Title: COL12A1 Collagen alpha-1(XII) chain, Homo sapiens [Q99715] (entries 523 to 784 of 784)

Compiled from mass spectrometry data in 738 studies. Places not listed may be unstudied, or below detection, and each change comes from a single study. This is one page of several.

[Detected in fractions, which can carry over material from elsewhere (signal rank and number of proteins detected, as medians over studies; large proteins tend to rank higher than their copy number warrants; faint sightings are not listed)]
- adipocytes, mitochondria: #260 of 2000 (1 study)
- pancreatic stellate cells, culture medium: #280 of 2100 (1 study)
- hTERT-RPE1 cells, culture medium: #140 of 540 (1 study)
- glomerulus, extracellular matrix-enriched fraction: #200 of 1100 (1 study)
- JEG-3 cells, extracellular vesicles (Homo sapiens with Zika virus): #260 of 1600 (1 study)
- HCT116 cells, extracellular vesicles: #310 of 1800 (1 study)
- engineered vascular tissue, ECM-enriched extract (guanidine): #640 of 7800 (1 study)
- nasal epithelial cells, mucus: #460 of 4000 (1 study)
- dermal fibroblasts, extracellular matrix: #280 of 1400 (1 study)
- IMR-90 cells, insoluble fraction: #640 of 7300 (1 study)
- fibroblasts, mitochondria: #360 of 2300 (1 study)
- N/TERT keratinocytes, culture medium: #210 of 740 (1 study)
- myotubes, culture medium: #380 of 2500 (1 study)
- HUVEC, extracellular matrix deposit: #320 of 1700 (1 study)
- HIPEC cells, extracellular vesicles: #370 of 2200 (1 study)
- MCF-7 cells, extracellular vesicles: #370 of 2100 (3 studies, 15 to 580)
- bronchial epithelial cells, mucus: #520 of 4000 (1 study)
- leukocyte- and platelet-rich fibrin, culture medium: #250 of 900 (1 study)
- JEG-3 cells, extracellular vesicles: #340 of 1600 (1 study)
- brain, extracellular matrix: #300 of 1200 (1 study)
- BxPC-3 cells, extracellular vesicles (Homo sapiens with Rattus norvegicus): #270 of 960 (1 study)
- brain microvascular endothelial cells, extracellular vesicles (Homo sapiens with Escherichia coli): #300 of 1200 (1 study)
- glomerulus, cellular fraction: #430 of 2300 (1 study)
- brain microvascular endothelial cells, extracellular vesicles: #370 of 1500 (3 studies, 350 to 540)
- breast cancer cell lines, culture medium: #360 of 1500 (1 study)
- MOLM-14 cells, extracellular vesicles: #510 of 2800 (1 study)
- IMR-90 cells, soluble fraction: #850 of 7100 (1 study)
- HF-TERT fibroblasts, cell surface (Homo sapiens with human cytomegalovirus): #420 of 1700 (1 study)
- NCI-H358 tumoroids, extracellular matrix extract: #550 of 2500 (1 study)
- MDA-MB-231 cells, extracellular vesicles: #500 of 1900 (3 studies, 390 to 620)
- Expi293F cells, extracellular vesicles: #610 of 2900 (1 study)
- blood plasma, depleted of abundant proteins: #550 of 2200 (3 studies, 120 to 610)
- RPE1 cells, chromatin: #800 of 4600 (1 study)
- breast adipose tissue, extracellular vesicles: #570 of 2300 (1 study)
- HIPEC cells, extracellular vesicles (Homo sapiens with Human betaherpesvirus 5): #590 of 2300 (1 study)
- foreskin fibroblasts, nucleus: #860 of 4500 (1 study)
- foreskin fibroblasts, cytoplasm: #1000 of 5900 (1 study)
- engineered vascular tissue, soluble extract: #1200 of 8100 (1 study)
- iPSC-derived astrocytes, extracellular vesicles: #740 of 2700 (1 study)
- iPSC-derived astrocytes, culture medium: #920 of 3100 (1 study)
- liver, low-speed pellet: #1000 of 3600 (1 study)

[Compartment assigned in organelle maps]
- endoplasmic reticulum (UniProt gives secreted and extracellular space): MRC-5 cells, HFFF2 cells, fibroblasts, CFBE41o- cells, A549 cells

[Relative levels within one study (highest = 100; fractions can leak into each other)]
- thyroid cancer cells 100, urinary tract cancer cells 60, breast cancer cell lines 55, central nervous system cancer cell lines 48, down to biliary tract cancer cell lines 12
- MDA-MB-157 cells 100, CAL-51 cells 33, BT-20 cells 25, HCC1143 cells 25, down to MCF7 cells 14
- BT-549 cells 100, HCC2157 cells 41, MDA-MB-231 cells 31, HCC1937 cells 22, down to HCC1599 cells 18
- foreskin fibroblasts 100, induced pluripotent stem cells 9, embryoid bodies 9
- foreskin fibroblasts 100, embryoid bodies 87, embryonic stem cells 33
- foreskin fibroblasts 100, embryoid bodies 62, embryonic stem cells 30
- KYSE-270 cells 100, TT cells 2, SU.86.86 cells 2, COR-L24 cells 1
- fibroblastic foci 100, lung alveoli 11, mature scar 3
- fractions of trophectoderm stem cells: extracellular vesicles 100, nanovesicles 19, whole 5
- skull 100, pelvis 22, vertebra 20
- white adipose tissue 100, stromal vascular fraction 47, adipocytes 13
- U2OS cells 100, RPE1 cells 53, HCT116 cells 23, HEK293T cells 5
- SNU-182 cells 100, SNU-387 cells 74, HuH-6 cells 9, PH5CH hepatocytes 7, down to HuH-1 cells 1
- LPS141 cells 100, NCI-H1975 cells 95, SK-MEL-2 cells 28, SK-MEL-147 cells 24, down to A431 cells 10
- cancer-associated fibroblasts culture medium 100, lung cancer cell lines culture medium 31, colorectal cancer cell lines culture medium 26, pancreatic cancer cell lines culture medium 23
- U2OS cells 100, GAMG cells 19, LNCaP cells 18, A549 cells 3, down to HEK293 cells 1
- SNU-182 cells 100, SNU-387 cells 73, Huh-6 cells 9, HLE cells 7, down to HuH-1 cells 2
- NCI-H23 cells culture medium 100, NCI-H1437 cells culture medium 44, NCI-H1975 cells culture medium 28
- GIN8 cells 100, GIN31 cells 45, astrocytes 33, GIN28 cells 24
- GIN8 cells membranes 100, GIN31 cells membranes 51, astrocytes membranes 38, GIN28 cells membranes 18
- SK-OV-3 cells 100, KURAMOCHI cells 45, NIH:OVCAR-3 cells 38, OVSAHO cells 31, down to JHOC-5 cells 14
- BT-549 cells 100, MDA-MB-231 cells 2, MCF10A cells 1
- fractions of aorta: anion exchange late peak 100, whole extract 96, anion exchange early peak 42
- fractions of aorta: heparin cation exchange peak 100, anion exchange late peak 28, whole extract 16
- fractions of MDA-MB-231 cells: small extracellular vesicles 100, motile vesicles 12, large extracellular vesicles 10, blebbisomes 5

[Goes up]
- 6 Gy irradiation (48 h) vs untreated, in PBRM1 knockout cells — human 1BR3-hTERT immortalized fibroblasts — 2.3× (n=2)
- severe calcific aortic stenosis vs non-stenotic controls — aortic valve tissue from human patients — 2.2× (n=9)
- inflammatory cytokines (TNF-alpha, IL-6, sIL-6R) vs untreated — culture medium of human articular cartilage explants — 8.8× (n=3, technical repeats)
- osteogenic induction for 14 days vs growth medium (day 0), mock control cells — human ASC/TERT1 adipose-derived mesenchymal stem cells carrying an empty vector — 15× (n=3)
- osteogenic induction for 14 days vs growth medium (day 0), control shRNA cells — human ASC/TERT1 adipose-derived mesenchymal stem cells carrying a control shRNA vector — 3.1× (n=3)
- HIV-1 and SARS-CoV-2 co-infection vs mock — primary human brain astrocytes cultured from healthy cortical tissue — 1.6× (n=3)
- active MSC-EV preparations vs platelet lysate EV control — extracellular vesicles from conditioned medium of human bone marrow mesenchymal stromal cells vs extracellular vesicles prepared from unconditioned platelet lysate-supplemented culture medium — 5.1× (n=3)
- triple-negative breast tumor vs matched adjacent non-tumor tissue — surgically resected breast tissue from patients with triple-negative breast cancer — 7.1× (n=9)
- DZNep vs vehicle, mock-infected — primary normal human bronchial epithelial cells (NHBE) grown in culture — 1.6× (n=6)
- DZNep vs vehicle, SARS-CoV infected — primary normal human bronchial epithelial cells (NHBE) grown in culture — 1.9× (n=6)
- BT-549 triple-negative breast cancer cells vs non-tumorigenic MCF-10A cells — human BT-549 breast cancer cells vs human MCF-10A breast epithelial cells — 82× (n=9)
- ancestral SARS-CoV-2 (7 days) vs UV-inactivated ancestral virus — human Calu-3 lung adenocarcinoma cells — 1.4× (n=3)
- ancestral SARS-CoV-2 (7 days) vs not infected — human Calu-3 lung adenocarcinoma cells — 1.4× (n=3)
- alpha variant SARS-CoV-2 (7 days) vs not infected — human Calu-3 lung adenocarcinoma cells — 1.7× (n=3)
- colon tumour vs non-tumour mucosa — extracellular vesicles isolated from the interstitium of human colon tissue — 11× (n=10)
- primary colorectal cancer tumour vs normal colon tissue — formalin-fixed paraffin-embedded tissue from colorectal cancer patients — 3× (n=16)
- primary colorectal carcinoma vs normal adjacent mucosa — colon tissue of patients with metastatic colorectal cancer — 5× (n=4)
- colorectal cancer tumor vs adjacent normal tissue — colon tissue from colorectal cancer patients — 2.9× (n=45)
- colorectal cancer vs adenoma — colorectal carcinoma tissue vs colorectal adenoma tissue — 4.3× (n=30)
- colorectal adenocarcinoma vs matched benign colonic mucosa — colorectal adenocarcinoma tissue of colorectal cancer patients vs colonic mucosa of colorectal cancer patients — 9.4× (n=15)
- doxycycline-induced anti-PRSS35 shRNA vs anti-PRSS35 shRNA without doxycycline (DMSO) — extracellular matrix purified from cultured human dermal fibroblasts with inducible shRNA, treated with sorbitol — 1.7× (n=3)
- embryoid body differentiation vs undifferentiated stem cells — embryoid bodies differentiated from human H9 embryonic stem cells vs human H9 embryonic stem cells — 2.6× (n=3)
- embryoid body differentiation vs undifferentiated stem cells — embryoid bodies differentiated from human HS980 embryonic stem cells vs human HS980 embryonic stem cells — 2× (n=3)
- cerebral amyloid angiopathy vs non-demented controls (Braak 0-3) — frontal cortex tissue homogenates from human donors — 1.8× (n=5)
- BRG1 knockout after 8 months vs early time point — human HCT116 colorectal cancer cells — 1.5× (n=2)
- non-peripartum cardiomyopathy vs healthy donors — left ventricular myocardium of adult women — 1.9× (n=4)
- COX6B1 knockout vs wild type — human HEK293 cells — 1.5× (n=3)
- ATP5F1B knockout vs wild type — human HEK293 cells — 2.5× (n=3)
- SDHA knockout vs control — human HEK293 cells — quantified only in SDHA KO (n=3)
- HBO1 overexpression vs empty vector — human HEK293T cells — quantified only in HBO1 overexpression (n=3)
- PLD3 knockout vs wild type — human HMC3 microglia cells — 1.9× (n=3)
- NCGC-6782 (1 µM, 24 h) vs DMSO — human HT-1080 cells — 1.7× (n=4)
- replicative senescent vs proliferative cells — human IMR90 lung fibroblasts — 1.5× (n=4)
- induced hepatocytes vs iPSCs, both control — induced hepatocytes differentiated from human iPSCs in culture vs human induced pluripotent stem cells — quantified only in iHep control (n=5)
- aneurysm tissue without thrombus vs control aorta — infrarenal abdominal aorta tissue from human adults — 2.9× (n=5)
- day 60 vs day 5 of maturation, wild type — human iPSC-derived cardiomyocytes — 20× (n=3)
- day 60 vs day 5 of maturation, cTnC D65A mutant — human iPSC-derived cardiomyocytes — 25× (n=3)
- iPSC-derived endothelial cells (day 21) vs undifferentiated iPSCs — human iPSC-derived endothelial cells vs human induced pluripotent stem cells — 10× (n=3)
- day 17 of differentiation vs day 0 — human induced pluripotent stem cells differentiated into keratinocytes in culture — 2.9× (n=5)
- chronic BRAF-inhibitor resistant vs parental, both DMSO-treated — human K029A melanoma cells — 11× (n=3)
- day 34 vs day 22 of differentiation — kidney organoids differentiated from human induced pluripotent stem cells — 5.4× (n=3)
- severe alcohol-related hepatitis vs healthy liver — RIPA-soluble protein fraction of human liver tissue — 14× (n=11)
- alcohol-related cirrhosis vs healthy liver — RIPA-soluble protein fraction of human liver tissue — 6.1× (n=11)
- A-83-01 vs no inhibitor, both with TGFb — human LX2 hepatic stellate cells — 1.8× (n=3)
- TGF-β1 (10 days) vs untreated — human MCF10A cells — 1.6× (n=2)
- palbociclib (7 days) vs DMSO, in serum-containing medium — human MDA-MB-231 breast cancer cells — 1.8× (n=2)
- palbociclib (7 days) vs DMSO, serum-free medium for the last 24 h — human MDA-MB-231 breast cancer cells — 1.7× (n=3)
- doxycycline-induced CTTN knockdown vs uninduced — Mel-167 circulating melanoma tumor cell line with doxycycline-inducible CTTN shRNA — 2.1× (n=3)
- TGFb1 (20 ng/ml, 5 h) vs untreated, both with control siRNA — conditioned medium of immortalized Duchenne muscular dystrophy human myotubes — 7.9× (n=3)
- TGFb1 (20 ng/ml, 5 h) vs untreated, both with SETDB1 knockdown — conditioned medium of immortalized Duchenne muscular dystrophy human myotubes — 5.9× (n=3)
- HPV8 E7 expression vs empty vector — human N/TERT keratinocytes grown on fibronectin-coated dishes for 96 h — 11× (n=6)
- acinar cell carcinoma vs normal — formalin-fixed paraffin-embedded pancreas tissue from people — 13× (n=9)
- pancreatoblastoma vs normal — formalin-fixed paraffin-embedded pancreas tissue from people — 19× (n=9)
- pancreatic ductal adenocarcinoma vs normal — formalin-fixed paraffin-embedded pancreas tissue from people — 180× (n=9)
- 500 nM brequinar (7 days) vs DMSO — human PaTu-8902 pancreatic cancer cells — 3.7× (n=3)
- 5 uM brequinar (7 days) vs DMSO — human PaTu-8902 pancreatic cancer cells — 4.2× (n=3)
- signet ring carcinoma cells vs non-cancerous epithelial cells — laser-microdissected cells from formalin-fixed prostate tissue of a patient with signet ring cell carcinoma — 2.8× (n=3)
- JNJ-64619178 plus indisulam (96 h) vs DMSO — human PSN1 pancreatic cancer cells — 2.1× (n=8)
- STAU1 knockdown vs control — human RD embryonal rhabdomyosarcoma cells — 4× (n=3)
- 48 h after enzymatic dissociation vs undissociated monolayer — human induced pluripotent stem cell-derived retinal pigment epithelium monolayers — 1.4× (n=3)
- keloid scar vs adjacent normal skin — normal skin tissue adjacent to keloid scars from patients — 6.9× (n=6)
- hypoxia vs normoxia, both at pH 6.4 — human SW1222 colorectal cancer cells — 1.8× (n=3)
- acidic pH 6.4 vs pH 7.4, both in hypoxia — human SW1222 colorectal cancer cells — 1.6× (n=3)
- chloroquine vs untreated — small extracellular vesicles from human triple-negative breast cancer cells — 2× (n=3)
- chloroquine vs untreated, both in MAP1LC3B knockout — small extracellular vesicles from human triple-negative breast cancer cells — 1.6× (n=2)
- 1 mM glyoxal (48 h) vs untreated — primary human umbilical vein endothelial cells (HUVEC) — 1.8× (n=4)
- recipients 4 weeks after transplantation vs donors before transplantation — urine of people in living kidney transplantation — 2.4× (n=23)
- recipients 1 year after transplantation vs donors before transplantation — urine of people in living kidney transplantation — 2.7× (n=4)
- osteoblastic vs osteolytic prostate cancer bone metastasis — decalcified lumbar vertebral cancellous bone from human cadavers — 1.8× (n=14)

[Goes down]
- riboflavin-deficient vs 1 µM riboflavin medium, 96 h — human A375 melanoma cells — 1.6× (n=5)
- riboflavin-deficient vs 1 µM riboflavin medium, 144 h — human A375 melanoma cells — 1.7× (n=5)
- actinomycin D + nutlin-3a vs untreated — human A549 lung carcinoma cells (lysate) — 4× (n=3)
- adrenocortical tumour vs normal adrenal tissue — adrenal gland tissue from children — 6× (n=32)
- nsp15 H235A EndoU mutant vs wild-type SARS-CoV-2 (72 h) — human stem cell-derived lung alveolar type II epithelial cells — 1.6× (n=3)
- nsp15 K290A EndoU mutant vs wild-type SARS-CoV-2 (72 h) — human stem cell-derived lung alveolar type II epithelial cells — 1.6× (n=3)
- about 26 weeks vs about 20 weeks of gestation — albumin-depleted amniotic fluid from pregnant women — 1.4× (n=7)
- about 31-33 weeks vs about 20 weeks of gestation — albumin-depleted amniotic fluid from pregnant women — 1.4× (n=7)
- term vs second trimester gestation — extracellular vesicles isolated from human amniotic fluid — 13× (n=6)
- CHIR99021 plus IFN-gamma vs untreated — concentrated conditioned medium of human bone marrow-derived multipotent stromal cells cultured in serum-free medium — 1.5× (n=4)
- ulipristal acetate (12 weeks) vs before treatment — laser-capture microdissected lobular epithelium and peri-lobular stroma from breast tissue of premenopausal women — 2.7× (n=4)
- 20 µM E2 vs untreated — human BT474 breast cancer cells — 1.7× (n=4)
- SARS-CoV-2 infection (24 h) vs mock — human Calu-3 cells — 1.3× (n=3)
- ancestral SARS-CoV-2 (3 days) vs UV-inactivated ancestral virus — human Calu-3 lung adenocarcinoma cells — 1.4× (n=3)
- ancestral SARS-CoV-2 (3 days) vs not infected — human Calu-3 lung adenocarcinoma cells — 1.3× (n=3)
- alpha variant SARS-CoV-2 (3 days) vs not infected — human Calu-3 lung adenocarcinoma cells — 1.3× (n=3)
- complicated lesion vs atheromatous plaque — human carotid artery tissue — quantified only in Atheroma (n=5)
- L37AY40A mutant anastellin (30 µM, 24 h) vs untreated — conditioned basal media from primary human coronary artery smooth muscle cells — 2.1× (n=3)
- leader vs follower subpopulation — conditioned medium of human H1299 leader subpopulation cells vs conditioned medium of human H1299 follower subpopulation cells — quantified only in Follower (n=4)
- DTT vs untreated — human dermal fibroblasts — 1.8× (n=3)
- P2 + P5 peptides vs untreated — secreted proteins in serum-free culture supernatant of primary human dermal fibroblasts — 25× (n=3)
- conversion into adipocyte-like cells vs non-converted fibroblasts — normal human dermal fibroblasts cultured in vitro — 3.2× (n=6)
- 14 days of differentiation (PBS) vs undifferentiated — human neural stem cells differentiated in culture for 14 days vs human neural stem cells in culture — 3.1× (n=3)
- rosiglitazone vs solvent control — adipocytes differentiated in culture from stromal vascular fraction cells of human subcutaneous adipose tissue — 3.1× (n=7)
- Barrett's esophagus vs normal esophagus — esophageal biopsies from humans — 24× (n=5)
- HSV-1 RF (3 h) vs mock — nuclear fraction of primary human foreskin fibroblasts — 2× (n=3)
- HSV-1 infection 36 h vs 0 h — human gingival fibroblasts cultured in vitro — 2.6× (n=3)
- HSV-1 infection 48 h vs 0 h — human gingival fibroblasts cultured in vitro — 2.4× (n=3)
- HSV-1 infection 72 h vs 0 h — human gingival fibroblasts cultured in vitro — 2.3× (n=3)
- TGFB1 (10 ng/mL, 48 h) vs untreated — human HCCLM3 hepatocellular carcinoma cells — 1.9× (n=3)
- HNF4A DNA-binding domain deletion vs wild type, at day 16 — immature hepatocytes (day 16 of differentiation) derived from human embryonic stem cells — 1.7× (n=4)
- HCMV infection (48 h) vs mock, in wild-type cells — human HFF-1 foreskin fibroblasts — 6.2× (n=4)
- HCMV infection (72 h) vs mock, in wild-type cells — human HFF-1 foreskin fibroblasts — 9× (n=4)
- HCMV infection (48 h) vs mock, in ZAP knockout cells — human HFF-1 foreskin fibroblasts — 3.9× (n=4)
- HCMV infection (72 h) vs mock, in ZAP knockout cells — human HFF-1 foreskin fibroblasts — 6.3× (n=4)
- monkeypox virus infection (12 h) vs mock infection (12 h) — human HFF-1 foreskin fibroblast cells — 1.6× (n=5)
- monkeypox virus infection (24 h) vs mock infection (24 h) — human HFF-1 foreskin fibroblast cells — 17× (n=5)
- vaccinia virus 18 h vs 18 h mock — human HFFF-TERT fibroblasts — 2.1× (n=3)
- MVA infection (8 h) vs mock-infected — human HFFF-TERT telomerase-immortalised foreskin fibroblasts — 2.3× (n=2)
- MVA infection (12 h) vs mock-infected — human HFFF-TERT telomerase-immortalised foreskin fibroblasts — 3.1× (n=2)
- MVA infection (18 h) vs mock-infected — human HFFF-TERT telomerase-immortalised foreskin fibroblasts — 3.2× (n=2)
- MVA infection with cytosine arabinoside (18 h) vs mock-infected — human HFFF-TERT telomerase-immortalised foreskin fibroblasts — 3.1× (n=2)
- narciclasine (24 h) vs DMSO — human HMC3 microglial cells — 2.8× (n=3)
- Torin2 (24 h) vs DMSO — human HMC3 microglial cells — 2× (n=3)
- 5 uM alpha-amanitin (24 h) vs DMSO control — secretome (conditioned medium) of human Huh-7 cells — 2× (n=2)
- Inflachromene (5 days) vs untreated — proliferative early-passage human IMR90 lung fibroblasts — 1.8× (n=3)
- hydrogen peroxide (2 h, lysed 24 h later) vs untreated — proliferative early-passage human IMR90 lung fibroblasts — 3× (n=3)
- day 1 vs day 0 of neuronal differentiation — H9 human embryonic stem cells differentiating into induced neurons by NGN2 induction — 1.9× (n=2)
- day 2 vs day 0 of neuronal differentiation — H9 human embryonic stem cells differentiating into induced neurons by NGN2 induction — 4.8× (n=2)
- day 4 vs day 0 of neuronal differentiation — H9 human embryonic stem cells differentiating into induced neurons by NGN2 induction — 3.3× (n=2)
- day 6 vs day 0 of neuronal differentiation — H9 human embryonic stem cells differentiating into induced neurons by NGN2 induction — 2.2× (n=2); this study has 3 more such comparisons
- iPSC 201B7 vs parental dermal fibroblasts — human induced pluripotent stem cells 201B7 vs human dermal fibroblasts HDF1388 in culture — 5.9× (n=3)
- passage 0 vs day 17 of differentiation — human induced pluripotent stem cells differentiated into keratinocytes in culture — 1.5× (n=5)
- pitavastatin plus GGPP vs pitavastatin alone, in BRAF-inhibitor resistant cells — human K029A melanoma cells — 1.5× (n=3)
- TGF-β1 (48 h) vs untreated — culture medium of human kidney PDGFRβ+ mesenchymal cells — 1.4× (n=3)
- TGF-β1 (72 h) vs untreated — culture medium of human kidney PDGFRβ+ mesenchymal cells — 1.3× (n=3)
- TGF-β1 (96 h) vs untreated — culture medium of human kidney PDGFRβ+ mesenchymal cells — 1.6× (n=3)
- differentiation day 1 (24 h) vs proliferating myoblasts (day -1) — immortalized human KM155C25 skeletal muscle satellite cells — 1.3× (n=3)
- differentiation day 2 (48 h) vs proliferating myoblasts (day -1) — immortalized human KM155C25 skeletal muscle satellite cells — 1.5× (n=3)
- differentiation day 3 (72 h) vs proliferating myoblasts (day -1) — immortalized human KM155C25 skeletal muscle satellite cells — 1.6× (n=3)
- differentiation day 4 (96 h) vs proliferating myoblasts (day -1) — immortalized human KM155C25 skeletal muscle satellite cells — 1.5× (n=3)
- hepatocellular carcinoma vs intrahepatic cholangiocarcinoma on normal liver — fresh-frozen tumour tissue from patients with liver or bile duct cancers — 5.2× (n=6)
- 25% cell-free amniotic fluid vs serum-free medium alone — human LX2 hepatic stellate cells — 2× (n=3)
- TGF-β1 vs untreated — conditioned medium of human LX-2 hepatic stellate cell line — 1.8× (n=4)
- doxycycline-induced expanded PABPN1 (Ala16) vs vehicle — cytosolic fraction of human MB135 myoblasts with inducible PABPN1 Ala16 — 1.6× (n=3)
- doxycycline-induced expanded PABPN1 (Ala16) vs vehicle — soluble nuclear fraction of human MB135 myoblasts with inducible PABPN1 Ala16 — 1.6× (n=3)
- STARD7 shRNA knockdown vs control shRNA — human MCF7 breast cancer cells — 2× (n=3)
- palbociclib (7 days) vs DMSO — serum-free culture medium of human MDA-MB-231 breast cancer cells — 2× (n=3)
- PMA (96 h) vs untreated — human MO3.13 oligodendroglial cell line — 2.2× (n=3)
- PMA vs untreated — human MO3.13 oligodendroglial cell line — quantified only in Control (n=3)
- baicalein vs control, both stimulated with TGF-β1 — human MRC-5 lung fibroblast cells — 1.9× (n=3)
- HPV8-E7 wild type vs empty vector — culture supernatant of human N/TERT keratinocytes grown on fibronectin — 1.7× (n=6)
- SHP099 vs DMSO — conditioned medium of human pancreatic stellate cells — 1.6× (n=3)
- enlarged cells vs contact-inhibited cells, both in palbociclib for 6 days — human RPE1 cells arrested in G1 with palbociclib — 2.6× (n=3)
- 10 µM TBBPA vs DMSO (8 days) — in vitro differentiated human SGBS adipocytes — 2.1× (n=4)
- 10 µM TCBPA vs DMSO (8 days) — in vitro differentiated human SGBS adipocytes — 1.9× (n=4)
- periprosthetic joint infection vs non-infectious arthroplasty failure — sonicate fluid from arthroplasty components removed at revision surgery from people — 2.9× (n=24)
- MZ1-resistant vs parental — human SUM159 breast cancer cells — 1.9× (n=4)
- DYRK1A shRNA vs scramble control, both with doxycycline for 72 h — human U251 glioblastoma cells carrying doxycycline-inducible shRNA — 1.5× (n=3)
- H2O2 (60 min) vs untreated — chromatin fraction of human U2OS cells — 1.8× (n=4)
- laminar shear stress vs static — human umbilical vein endothelial cells (HUVEC) cultured under flow or static conditions — 3.7× (n=4)
- laminar vs oscillatory shear stress — human umbilical vein endothelial cells (HUVEC) cultured under flow or static conditions — 3.8× (n=4)
- CKD stage 5 vs healthy controls — urine of adult people — 7.2× (n=6)
- CKD stage 5 vs CKD stage 1 — urine of adult people — 7.7× (n=9)
- miR-141 overexpression vs scrambled control — human WPMY-1 prostate stromal cells — 2.3× (n=3)

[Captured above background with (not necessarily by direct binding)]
- nanoparticle set A enrichment vs no nanoparticles — human cerebrospinal fluid peptides in the flow-through of mixed-mode anion exchange glycopeptide enrichment — 9.5× (n=2)
- PRSS35-BirA-HA induced with doxycycline vs uninduced vehicle control — streptavidin pull-downs from human primary fibroblasts expressing PRSS35-BirA-HA — quantified only in Dox PRSS35-BirA (n=3)
- TurboID-TIMP2 pull-down vs TurboID alone, both with PMA — streptavidin pull-downs of biotinylated secreted proteins from human HT1080 cells — 8.2× (n=2)
- StcE E447D pull-down vs unenriched lysate — StcE E447D mucin pull-downs from human OVCAR-3 ovarian cancer cell lysate vs human OVCAR-3 ovarian cancer cell lysate — 16× (n=3)
- miniTurbo-mCherry-p62 proximity labelling vs mCherry-p62 without miniTurbo — streptavidin pull-downs of biotinylated proteins from human RPE1 cells stably expressing mCherry-p62 — 2.5× (n=4)
- StcE E447D pull-down vs unenriched lysate — StcE E447D mucin pull-downs from human SK-BR-3 breast cancer cell lysate vs human SK-BR-3 breast cancer cell lysate — 24× (n=3)

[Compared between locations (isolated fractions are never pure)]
- primary adipocytes vs stromal vascular fraction — Homo sapiens — 3.5× lower (n=7)
- amniotic mesenchymal stem cell medium vs amniotic epithelial cell medium — Homo sapiens culture medium — 4.7× higher (n=3)
- interfascicular matrix vs fascicles, middle-aged anterior tibialis tendon — Homo sapiens anterior tibialis tendon — 12× lower (n=4)
- anion exchange early peak vs protein extract — guanidine-HCl extracts of thoracic aortic aneurysm tissue from patients — 2.1× lower (n=3)
- anion exchange late peak vs early peak — guanidine-HCl extracts of thoracic aortic aneurysm tissue from patients — 2.5× higher (n=3)
- heparin cation exchange peak vs protein extract — guanidine-HCl extracts of thoracic aortic aneurysm tissue from patients — 5.1× higher (n=4)
- CAF secretome vs colorectal cancer cell secretome — Homo sapiens culture medium — 2.9× higher (n=9)
- cancer-associated fibroblasts vs cancer cell lines — Homo sapiens — 34× higher (n=3)
- P1 subpopulation vs unfractionated bulk sEVs — Homo sapiens cardiac progenitor cells extracellular vesicles — 16× lower (n=4)
- P2 subpopulation vs unfractionated bulk sEVs — Homo sapiens cardiac progenitor cells extracellular vesicles — 2× higher (n=4)
- P1 vs P2 subpopulation — small extracellular vesicles from human cardiac progenitor cell cultures, SEC-separated — 28× lower (n=4)
- P3 vs P2 subpopulation — small extracellular vesicles from human cardiac progenitor cell cultures, SEC-separated — 1.7× lower (n=4)
- isolated cerebral vessels vs bulk cortical tissue — cortical brain tissue of healthy adult humans — 2.2× higher (n=4)
- extracellular vesicles vs input CSF — Homo sapiens cerebrospinal fluid — 3× higher (n=2, technical repeats)
- fibroblasts vs embryonic stem cells — Homo sapiens — 3.4× higher (n=3)
- fibroblastic focus vs adjacent alveoli — Homo sapiens — 9.6× higher (n=6)
- fibroblastic foci vs IPF alveoli — laser-capture microdissected formalin-fixed lung tissue from humans — 26× higher (n=12)
- fibroblasts vs iPSCs — Homo sapiens — 11× higher (n=3)
- foreskin fibroblasts vs H9 embryonic stem cells — Homo sapiens — 3× higher (n=3)
- foreskin fibroblasts vs HS980 embryonic stem cells — Homo sapiens — 3.3× higher (n=3)
- tumor cell regions vs cancer-associated fibroblast regions — Homo sapiens — 2× lower (n=3)
- hepatic stellate cells vs hepatocytes — Homo sapiens — quantified only in Stellate cells (n=3)
- HepG2 cells vs PH5CH hepatocytes — Homo sapiens — 2.8× lower (n=3)
- KURAMOCHI vs CAOV3 cells — Homo sapiens — 1.8× higher (n=6)
- blood vessels vs alveoli — laser-microdissected formalin-fixed paraffin-embedded lung sections from people with idiopathic pulmonary fibrosis — 4.2× higher (n=3)
- MoVes vs small EVs — extracellular vesicles from human MDA-MB-231 breast cancer cells — 7.9× lower (n=3)
- stroma vs tumor epithelium — Homo sapiens — 30× higher (n=15)
- skull vs pelvis — Homo sapiens — 4.5× higher (n=15)
- skull vs vertebra — Homo sapiens — 4.4× higher (n=15)
- tumor cell compartment vs stroma compartment, primary tumor — Homo sapiens — quantified only in Primary stroma (n=12)
- subacromial bursa vs supraspinatus tendon — Homo sapiens — 6.3× lower (n=7)
- fibroblast-like synoviocytes vs mesenchymal stromal cells — Homo sapiens — 3.2× lower (n=5)
- extruded nanovesicles vs whole cell lysate — Homo sapiens trophectoderm stem cells — 2.9× higher (n=5)
- extracellular vesicles vs whole cell lysate — Homo sapiens trophectoderm stem cells — 22× higher (n=6)
- whole adipose tissue vs stromal vascular fraction — Homo sapiens — 1.7× higher (n=7)